Title: PGAP2 (Acyltransferase PGAP2), Homo sapiens [Q9UHJ9]

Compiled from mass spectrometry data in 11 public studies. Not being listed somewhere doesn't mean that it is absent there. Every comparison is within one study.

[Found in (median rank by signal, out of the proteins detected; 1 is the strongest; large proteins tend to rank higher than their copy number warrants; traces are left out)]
  sperm — #3200 of 6300 (2 studies, 2500 to 4000)
  MCF7 cells — #4600 of 8900 (1 study)
  SW1463 cells — #4900 of 8600 (1 study)
  CD4+ T cells — #5200 of 7700 (1 study)

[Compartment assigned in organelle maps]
  golgi apparatus — HEK293 cells

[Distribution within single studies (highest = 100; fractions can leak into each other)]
  SK-BR-3 cells 100, HCC1187 cells 87, HCC1954 cells 84, LCC2 cells 78, down to BT-549 cells 46
  BT-20 cells 100, HCC1419 cells 88, T47D cells 78, CAL-51 cells 78, down to HCC38 cells 43

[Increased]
  LNCaP prostate cancer cells vs benign RWPE-1 cells, both in MEM, in human LNCaP prostate cancer cells vs human RWPE-1 benign prostate epithelial cells: 1.7× (n=3)
  10 nM R1881 vs ethanol vehicle, in human LNCaP cells grown in charcoal-stripped serum medium: 2.3× (n=3)
  TBXT-inhibiting DARPin D4 vs control DARPin E3_5, both with non-targeting sgRNA, in human UM-Chor1 chordoma cells expressing Cas9: 1.8× (n=3)

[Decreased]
  day 7 of neuronal differentiation vs undifferentiated iPSCs, in human KOLF2.1J iPSCs differentiated into neurons in culture: 2.4× (n=5)

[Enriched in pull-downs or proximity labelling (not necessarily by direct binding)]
  x-alk-IAA probe with UV vs without UV, in neutravidin pull-downs of clicked probe-labeled proteins from human epithelial cancer cells: quantified only in x-alk-IAA UV (n=4)